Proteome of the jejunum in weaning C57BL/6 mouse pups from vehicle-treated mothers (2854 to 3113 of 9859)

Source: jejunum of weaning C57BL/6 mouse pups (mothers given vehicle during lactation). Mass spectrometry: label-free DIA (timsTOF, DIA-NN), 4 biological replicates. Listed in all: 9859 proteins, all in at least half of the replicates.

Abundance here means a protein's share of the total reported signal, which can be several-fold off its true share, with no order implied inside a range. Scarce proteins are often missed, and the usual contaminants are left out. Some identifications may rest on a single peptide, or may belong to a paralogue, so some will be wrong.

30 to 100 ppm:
• RIKEN cDNA 2200002D01 gene (2200002D01Rik) [Q9D809]
• 4-aminobutyrate aminotransferase, mitochondrial (Abat) [P61922]
• Arf-GAP with coiled-coil, ANK repeat and PH domain-containing protein 2 (Acap2) [Q6ZQK5]
• Golgi resident protein GCP60 (Acbd3) [Q8BMP6]
• N-acyl-aromatic-L-amino acid amidohydrolase (carboxylate-forming) (Acy3) [Q91XE4]
• ADP-ribosylhydrolase ARH3 (Adprs) [Q8CG72]
• Arf-GAP domain and FG repeat-containing protein 1 (Agfg1) [Q8K2K6]
• Aldehyde dehydrogenase family 3 member B1 (Aldh3b1) [Q80VQ0]
• Alpha-aminoadipic semialdehyde dehydrogenase (Aldh7a1) [Q9DBF1]
• Dolichyl-phosphate beta-glucosyltransferase (Alg5) [Q9DB25]
• Polyunsaturated fatty acid lipoxygenase ALOX15 (Alox15) [P39654]
• Anoctamin-6 (Ano6) [Q6P9J9]
• Apolipoprotein C-III (Apoc3) [P33622]
• Amyloid-beta precursor protein (App) [P12023]
• E3 ubiquitin-protein ligase ARIH1 (Arih1) [Q9Z1K5]
• Armadillo repeat-containing protein 10 (Armc10) [Q9D0L7]
• Tether containing UBX domain for GLUT4 (Aspscr1) [Q8VBT9]
• Ubiquitin-like-conjugating enzyme ATG3 (Atg3) [Q9CPX6]
• V-type proton ATPase subunit C 1 (Atp6v1c1) [Q9Z1G3]
• V-type proton ATPase subunit F (Atp6v1f) [Q9D1K2]
• Phospholipid-transporting ATPase IC (Atp8b1) [Q148W0]
• BRISC and BRCA1-A complex member 1 (Babam1) [Q3UI43]
• Bcl-2 homologous antagonist/killer (Bak1) [O08734]
• Basal cell adhesion molecule (Bcam) [Q9R069]
• Protein BUD31 homolog (Bud31) [Q6PGH1]
• Voltage-dependent calcium channel subunit alpha-2/delta-1 (Cacna2d1) [O08532]
• Calcium/calmodulin-dependent protein kinase type 1D (Camk1d) [Q8BW96]
• 3-oxoacyl-[acyl-carrier-protein] reductase (Cbr4) [Q91VT4]
• Coiled-coil domain-containing protein 6 (Ccdc6) [D3YZP9]
• CD63 antigen (Cd63) [P41731]
• H-2 class II histocompatibility antigen gamma chain (Cd74) [P04441]
• Carboxylic ester hydrolase (Ces2g) [E9PV38]
• Small ribosomal subunit protein mS37 (Chchd1) [Q9CQA6]
• Choline/ethanolamine kinase (Chkb) [O55229]
• Charged multivesicular body protein 6 (Chmp6) [P0C0A3]
• H(+)/Cl(-) exchange transporter 6 (Clcn6) [O35454]
• Conserved oligomeric Golgi complex subunit 3 (Cog3) [Q8CI04]
• Collagen alpha-5(VI) chain (Col6a5) [A6H584]
• Cytochrome c oxidase subunit 7A2-like, mitochondrial (Cox7a2l) [Q61387]
• Cleavage and polyadenylation specificity factor subunit 2 (Cpsf2) [O35218]
• Cleavage and polyadenylation specificity factor subunit 3 (Cpsf3) [Q9QXK7]
• Chymopasin (Ctrl) [Q9ER05]
• Cullin-5 (Cul5) [Q9D5V5]
• Coxsackievirus and adenovirus receptor homolog (Cxadr) [P97792]
• Cytochrome P450 (Cyp2d22) [Q9JKY7]
• Aspartate--tRNA ligase, mitochondrial (Dars2) [Q8BIP0]
• DDB1- and CUL4-associated factor 8 (Dcaf8) [Q8N7N5]
• dCTP pyrophosphatase 1 (Dctpp1) [Q9QY93]
• Triacylglycerol hydrolase DDHD2 (Ddhd2) [Q80Y98]
• Dynein, axonemal, heavy chain 10 (Dnah10) [F7ABZ6]
• DnaJ homolog subfamily B member 6 (Dnajb6) [O54946]
• Dedicator of cytokinesis protein 1 (Dock1) [Q8BUR4]
• NAD(P)H oxidase (H2O2-forming) (Duox2) [A0A494BAW1]
• Dysferlin (Dysf) [Q9ESD7]
• Evolutionarily conserved signaling intermediate in Toll pathway, mitochondrial (Ecsit) [Q9QZH6]
• Selenocysteine-specific elongation factor (Eefsec) [Q9JHW4]
• Translation initiation factor eIF2B subunit beta (Eif2b2) [Q99LD9]
• ER membrane protein complex subunit 6 (Emc6) [Q9CQW0]
• Ectonucleoside triphosphate diphosphohydrolase 2 (Entpd2) [O55026]
• Epsin-1 (Epn1) [Q80VP1]
• Erlin-1 (Erlin1) [Q91X78]
• Steroid hormone receptor ERR1 (Esrra) [O08580]
• Exocyst complex component 4 (Exoc4) [O35382]
• Prothrombin (F2) [P19221]
• FAS-associated factor 1 (Faf1) [P54731]
• Protein FAM3C (Fam3c) [Q91VU0]
• FERM, ARHGEF and pleckstrin domain-containing protein 1 (Farp1) [F8VPU2]
• FERM, ARHGEF and pleckstrin domain-containing protein 2 (Farp2) [Q91VS8]
• Fermitin family homolog 1 (Fermt1) [P59113]
• N-acetylgalactosamine kinase (Galk2) [Q68FH4]
• Transcriptional repressor p66 alpha (Gatad2a) [Q8CHY6]
• Golgi-specific brefeldin A-resistance guanine nucleotide exchange factor 1 (Gbf1) [Q6DFZ1]
• Guanylate-binding protein 6 (Gbp6) [A0A0G2JDV3]
• FAD-linked sulfhydryl oxidase ALR (Gfer) [P56213]
• GRB10-interacting GYF protein 2 (Gigyf2) [Q6Y7W8]
• Glutamine synthetase (Glul) [P15105]
• Golgi phosphoprotein 3 (Golph3) [Q9CRA5]
• Beta-adrenergic receptor kinase 1 (Grk2) [Q99MK8]
• Glutathione S-transferase theta-1 (Gstt1) [Q64471]
• Maleylacetoacetate isomerase (Gstz1) [Q9WVL0]
• GTP-binding protein 1 (Gtpbp1) [O08582]
• Guanylate cyclase activator 2B (Guca2b) [O09051]
• Guanylate cyclase soluble subunit beta-1 (Gucy1b1) [O54865]
• Hemoglobin subunit beta-2 (Hbb-b2) [P02089]
• Holocytochrome c-type synthase (Hccs) [P53702]
• HEAT repeat-containing protein 1 (Heatr1) [G3X9B1]
• 3'-5' exoribonuclease HELZ2 (Helz2) [E9QAM5]
• Hemicentin-2 (Hmcn2) [A2AJ76]
• Hepatocyte nuclear factor 4-gamma (Hnf4g) [Q9WUU6]
• Homer protein homolog 2 (Homer2) [Q9QWW1]
• 4-hydroxyphenylpyruvate dioxygenase-like protein (Hpdl) [Q8K248]
• Histone PARylation factor 1 (Hpf1) [Q8CFE2]
• GTPase HRas (Hras) [Q61411]
• Inactive hydroxysteroid dehydrogenase-like protein 1 (Hsdl1) [Q8BTX9]
• Heat shock 70 kDa protein 12B (Hspa12b) [Q9CZJ2]
• Hsp70-binding protein 1 (Hspbp1) [Q99P31]
• 17S U2 SnRNP complex component HTATSF1 (Htatsf1) [Q8BGC0]
• Interferon-activable protein 211 (Ifi211) [P0DOV1]
• Immunoglobulin superfamily member 8 (Igsf8) [Q8R366]
• Integrator complex subunit 1 (Ints1) [Q6P4S8]
• Iron-sulfur cluster assembly enzyme ISCU (Iscu) [Q9D7P6]
• Isochorismatase domain-containing protein 2A (Isoc2a) [P85094]
• Integrin alpha-M (Itgam) [P05555]
• Protein IWS1 homolog (Iws1) [Q8C1D8]
• KN motif and ankyrin repeat domain-containing protein 2 (Kank2) [Q8BX02]
• Kinesin light chain 1 (Klc1) [O88447]
• Kinectin (Ktn1) [Q61595]
• Kynurenine--oxoglutarate transaminase 3 (Kyat3) [Q71RI9]
• La-related protein 4 (Larp4) [Q8BWW4]
• La-related protein 4B (Larp4b) [Q6A0A2]
• La-related protein 7 (Larp7) [Q05CL8]
• Leucyl-cystinyl aminopeptidase (Lnpep) [Q8C129]
• Lon protease homolog 2, peroxisomal (Lonp2) [Q9DBN5]
• Lysophosphatidylcholine acyltransferase 1 (Lpcat1) [Q3TFD2]
• Leucine-rich repeat-containing protein 19 (Lrrc19) [Q8BZT5]
• Leucine-rich repeat flightless-interacting protein 2 (Lrrfip2) [Q91WK0]
• Lymphocyte antigen 6E (Ly6e) [Q64253]
• Serine/threonine-protein kinase MARK2 (Mark2) [Q05512]
• Protein max (Max) [P28574]
• Methylcrotonoyl-CoA carboxylase subunit alpha, mitochondrial (Mccc1) [Q99MR8]
• Microfibrillar-associated protein 1A (Mfap1a/Mfap1b) [C0HKD8]
• Sucrase-isomaltase, intestinal (Mgam2-ps) [A0A571BDS5]
• Melanoma inhibitory activity protein 2 (Mia2) [Q91ZV0]
• Migration and invasion enhancer 1 (Mien1) [Q9CQ86]
• Protein MON2 homolog (Mon2) [Q80TL7]
• Large ribosomal subunit protein bL19m (Mrpl19) [Q9D338]
• Large ribosomal subunit protein uL22m (Mrpl22) [Q8BU88]
• Large ribosomal subunit protein mL45 (Mrpl45) [Q9D0Q7]
• Large ribosomal subunit protein mL49 (Mrpl49) [Q9CQ40]
• Small ribosomal subunit protein uS17m (Mrps17) [Q9CQE3]
• Large ribosomal subunit protein mL66 (Mrps18a) [Q99N85]
• Small ribosomal subunit protein mS26 (Mrps26) [Q80ZS3]
• Ribosome-recycling factor, mitochondrial (Mrrf) [Q9D6S7]
• DNA mismatch repair protein Msh6 (Msh6) [P54276]
• Mitochondrial carrier homolog 1 (Mtch1) [Q791T5]
• Murinoglobulin-1 (Mug1) [P28665]
• Unconventional myosin-Vb (Myo5b) [P21271]
• N-acetylated-alpha-linked acidic dipeptidase 2 (Naalad2) [Q9CZR2]
• NEDD8-activating enzyme E1 regulatory subunit (Nae1) [Q8VBW6]
• Non-SMC condensin I complex, subunit G (Ncapg) [E9PWG6]
• Nuclear cap-binding protein subunit 2 (Ncbp2) [Q9CQ49]
• Cytoplasmic protein NCK2 (Nck2) [O55033]
• Nucleoporin NDC1 (Ndc1) [Q8VCB1]
• NADH dehydrogenase [ubiquinone] 1 alpha subcomplex subunit 11 (Ndufa11) [Q9D8B4]
• Complex I intermediate-associated protein 30, mitochondrial (Ndufaf1) [Q9CWX2]
• E3 ubiquitin-protein ligase NEDD4-like (Nedd4l) [Q8CFI0]
• Nuclear factor 1 B-type (Nfib) [P97863]
• NIF3-like protein 1 (Nif3l1) [Q9EQ80]
• Nucleolar protein 16 (Nop16) [Q9CPT5]
• Cytosolic 5'-nucleotidase 3A (Nt5c3a) [Q9D020]
• Bis(5'-nucleosyl)-tetraphosphatase [asymmetrical] (Nudt2) [P56380]
• Nuclear pore complex protein Nup133 (Nup133) [Q8R0G9]
• Nuclear pore complex protein Nup153 (Nup153) [E9Q3G8]
• Nuclear pore complex protein Nup160 (Nup160) [Q9Z0W3]
• Nucleoporin 205 (Nup205) [B9EJ54]
• Nucleoporin Nup43 (Nup43) [P59235]
• Occludin (Ocln) [Q61146]
• 2-oxoglutarate and iron-dependent oxygenase domain-containing protein 3 (Ogfod3) [Q9D136]
• Olfactomedin-4 (Olfm4) [Q3UZZ4]
• Oxysterol-binding protein-related protein 9 (Osbpl9) [A2A8Z1]
• Pyruvate carboxylase, mitochondrial (Pc) [Q05920]
• Protocadherin 1 (Pcdh1) [Q8CFX3]
• Protein RRP5 homolog (Pdcd11) [Q6NS46]
• Platelet endothelial cell adhesion molecule (Pecam1) [Q08481]
• GPI-anchor transamidase (Pigk) [Q9CXY9]
• Plakophilin-1 (Pkp1) [P97350]
• Group XIIB secretory phospholipase A2-like protein (Pla2g12b) [Q99P27]
• Plastin-3 (Pls3) [Q99K51]
• Bifunctional polynucleotide phosphatase/kinase (Pnkp) [Q9JLV6]
• GDP-fucose protein O-fucosyltransferase 1 (Pofut1) [Q91ZW2]
• DNA-directed RNA polymerase II subunit RPB3 (Polr2c) [P97760]
• DNA-directed RNA polymerases I, II, and III subunit RPABC1 (Polr2e) [Q80UW8]
• DNA-directed RNA polymerase II subunit RPB9 (Polr2i) [P60898]
• Protein phosphatase 1 regulatory subunit 12C (Ppp1r12c) [Q3UMT1]
• Serine/threonine-protein phosphatase 4 regulatory subunit 1 (Ppp4r1) [Q8K2V1]
• Lysosomal thioesterase PPT2 (Ppt2) [O35448]
• U4/U6 small nuclear ribonucleoprotein Prp3 (Prpf3) [Q922U1]
• U4/U6 small nuclear ribonucleoprotein Prp31 (Prpf31) [Q8CCF0]
• Protein PRRC1 (Prrc1) [Q3UPH1]
• Protein PRRC2C (Prrc2c) [Q3TLH4]
• PC4 and SFRS1-interacting protein (Psip1) [Q99JF8]
• Focal adhesion kinase 1 (Ptk2) [P34152]
• Receptor-type tyrosine-protein phosphatase kappa (Ptprk) [P35822]
• Pseudouridylate synthase 7 homolog (Pus7) [Q91VU7]
• Poliovirus receptor (Pvr) [Q8K094]
• Periodic tryptophan protein 2 homolog (Pwp2) [Q8BU03]
• Partner of Y14 and mago (Pym1) [Q8CHP5]
• Ras-related protein Rab-27A (Rab27a) [Q9ERI2]
• Rab3 GTPase-activating protein non-catalytic subunit (Rab3gap2) [Q8BMG7]
• Ras-related protein Rab-4A (Rab4a) [P56371]
• Geranylgeranyl transferase type-2 subunit alpha (Rabggta) [Q9JHK4]
• Ras-related protein Ral-A (Rala) [P63321]
• Probable arginine--tRNA ligase, mitochondrial (Rars2) [Q3U186]
• RNA-binding protein 33 (Rbm33) [Q9CXK9]
• RNA 3'-terminal phosphate cyclase-like protein (Rcl1) [Q9JJT0]
• Receptor expression-enhancing protein 5 (Reep5) [Q60870]
• Regulator of microtubule dynamics protein 1 (Rmdn1) [Q9DCV4]
• Ribonuclease P protein subunit p30 (Rpp30) [O88796]
• Ribosomal RNA-processing protein 7 homolog A (Rrp7a) [Q9D1C9]
• RNA polymerase-associated protein RTF1 homolog (Rtf1) [A2AQ19]
• RWD domain-containing protein 4 (Rwdd4) [Q9CPR1]
• Small COPII coat GTPase SAR1A (Sar1a) [P36536]
• Secretory carrier-associated membrane protein 3 (Scamp3) [O35609]
• Epimerase family protein SDR39U1 (Sdr39u1) [Q5M8N4]
• Serine dehydratase-like (Sdsl) [Q8R238]
• SEC24 homolog B, COPII coat complex component (Sec24b) [Q80ZX0]
• Septin-8 (Septin8) [Q8CHH9]
• Serine incorporator 3 (Serinc3) [Q9QZI9]
• Leukocyte elastase inhibitor (Serpinb9) [O08797]
• Sedoheptulokinase (Shpk) [Q9D5J6]
• Shootin-1 (Shtn1) [Q8K2Q9]
• Superkiller complex protein 2 (Skic2) [Q6NZR5]
• Solute carrier family 12 member 7 (Slc12a7) [Q9WVL3]
• Electrogenic aspartate/glutamate antiporter SLC25A13, mitochondrial (Slc25a13) [Q9QXX4]
• Equilibrative nucleoside transporter 1 (Slc29a1) [Q9JIM1]
• Solute carrier family 2, facilitated glucose transporter member 1 (Slc2a1) [P17809]
• Sodium bicarbonate cotransporter 3 (Slc4a7) [Q8BTY2]
• Solute carrier family 22 member 18 (Slc67a1) [Q78KK3]
• SAFB-like transcription modulator (Sltm) [Q8CH25]
• Survival of motor neuron-related-splicing factor 30 (Smndc1) [Q8BGT7]
• U5 small nuclear ribonucleoprotein 40 kDa protein (Snrnp40) [Q6PE01]
• C-Jun-amino-terminal kinase-interacting protein 4 (Spag9) [Q58A65]
• SRSF protein kinase 1 (Srpk1) [O70551]
• Serine/arginine repetitive matrix protein 2 (Srrm2) [Q8BTI8]
• Serine/threonine-protein kinase 4 (Stk4) [Q9JI11]
• Syntaxin-binding protein 1 (Stxbp1) [O08599]
• SUN domain-containing protein 2 (Sun2) [Q8BJS4]
• Transcription elongation factor SPT5 (Supt5h) [O55201]
• TAF15 RNA polymerase II, TATA box binding protein (TBP)-associated factor (Taf15) [Q8BQ46]
• TBC1 domain family member 9B (Tbc1d9b) [Q5SVR0]
• Testis-expressed protein 264 homolog (Tex264) [E9Q137]
• THUMP domain-containing protein 1 (Thumpd1) [Q99J36]
• Mitochondrial import inner membrane translocase subunit Tim17-A (Timm17a) [Q9Z0V8]
• Voltage-gated monoatomic cation channel TMEM109 (Tmem109) [Q3UBX0]
• Transportin-3 (Tnpo3) [Q6P2B1]
• Toll-interacting protein (Tollip) [Q9QZ06]
• TOM1-like protein 2 (Tom1l2) [Q5SRX1]
• Mitochondrial import receptor subunit TOM20 homolog (Tomm20) [Q9DCC8]
• Tumor necrosis factor receptor type 1-associated DEATH domain protein (Tradd) [Q3U0V2]
• TP53-regulated inhibitor of apoptosis 1 (Triap1) [Q9D8Z2]
• tRNA (adenine(58)-N(1))-methyltransferase non-catalytic subunit TRM6 (Trmt6) [Q8CE96]
• Pre-rRNA-processing protein TSR1 homolog (Tsr1) [Q5SWD9]
• Thiosulfate sulfurtransferase (Tst) [P52196]
• Ubiquitin-like modifier-activating enzyme 6 (Uba6) [Q8C7R4]
• Ubiquitin-conjugating enzyme E2 Q1 (Ube2q1) [Q7TSS2]
• E3 ubiquitin-protein ligase UBR5 (Ubr5) [Q80TP3]
• Uridine-cytidine kinase 1 (Uck1) [P52623]
• E3 UFM1-protein ligase 1 (Ufl1) [Q8CCJ3]
• E3 ubiquitin-protein ligase UHRF1 (Uhrf1) [Q8VDF2]
• U3 small nucleolar RNA-associated protein 18 homolog (Utp18) [Q5SSI6]
• U3 small nucleolar RNA-associated protein 25 homolog (Utp25) [Q8BTT6]
• WD repeat-containing protein 18 (Wdr18) [Q4VBE8]
• WD repeat-containing protein 5 (Wdr5) [P61965]
• Methylosome protein WDR77 (Wdr77) [Q99J09]
• Exportin-7 (Xpo7) [Q9EPK7]
• Y-box-binding protein 1 (Ybx1) [P62960]
• Zinc finger CCHC domain-containing protein 8 (Zcchc8) [Q9CYA6]
• Palmitoyltransferase ZDHHC13 (Zdhhc13) [Q9CWU2]
• Zinc finger protein 22 (Znf22) [Q9ERU3]
• Protein ZNRD2 (Znrd2) [P56873]